Title: SACM1L, SAC domain-containing protein in Gallus gallus [A0A1D5P2Q1]

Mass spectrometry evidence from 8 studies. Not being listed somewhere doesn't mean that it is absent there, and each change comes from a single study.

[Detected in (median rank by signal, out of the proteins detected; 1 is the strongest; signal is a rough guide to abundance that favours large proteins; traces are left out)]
embryonic fibroblasts: rank 400 of 2300 (1 study)
bursa of Fabricius (Gallus gallus with Reticuloendotheliosis virus): rank 1300 of 5600 (1 study)
liver: rank 1300 of 5300 (1 study)
chondrogenic micromass culture: rank 1500 of 5900 (1 study)
brain: rank 1900 of 6300 (1 study)
DT40 cells: rank 1700 of 4100 (1 study)
midbrain: rank 2700 of 5800 (1 study)

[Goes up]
day 15 vs day 1 of chondrogenic culture, in chondrogenic micromass cultures from chicken embryonic limb bud chondroprogenitor cells: 2× (n=3)

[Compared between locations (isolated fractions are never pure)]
migrasomes (collagen) vs cell body, in Gallus gallus embryo cells: 3.1× higher (n=3)